## Phactr3 (Phosphatase and actin regulator 3) in Mus musculus

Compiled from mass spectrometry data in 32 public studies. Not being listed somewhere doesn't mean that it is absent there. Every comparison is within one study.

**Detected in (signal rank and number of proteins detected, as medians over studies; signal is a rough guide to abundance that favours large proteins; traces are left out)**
- striatum | #3400 of 6500 (4 studies, 2600 to 3600)
- brain | #3700 of 7200 (10 studies, middle half 3400 to 4100)
- hippocampus | #3500 of 6300 (6 studies, 1800 to 4700)
- cerebral cortex | #3800 of 6800 (7 studies, 2500 to 4900)
- cortical neurons | #4800 of 8600 (1 study)
- thalamus | #4900 of 8800 (1 study)
- primary neurons | #6000 of 9200 (1 study)

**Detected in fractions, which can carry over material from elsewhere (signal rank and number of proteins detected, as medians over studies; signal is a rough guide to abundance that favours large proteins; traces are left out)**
- cerebral cortex, cytosol | #910 of 8200 (1 study)
- hippocampus, cytosol | #980 of 7800 (1 study)
- cerebral cortex, synaptosomes | #1700 of 8100 (1 study)
- hippocampus, synaptosomes | #2000 of 8100 (1 study)

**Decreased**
- GLP-1RA/tesaglitazar conjugate vs vehicle — hypothalamus of male diet-induced obese C57BL/6J mice — 2.3× (n=5)

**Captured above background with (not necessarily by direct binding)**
- astrocyte TurboID pull-down vs tdTomato control pull-down, both PBS-injected — streptavidin pull-downs of biotinylated proteins from cortex of adult mice with astrocyte-specific AAV expression — quantified only in TurboID PBS (n=3)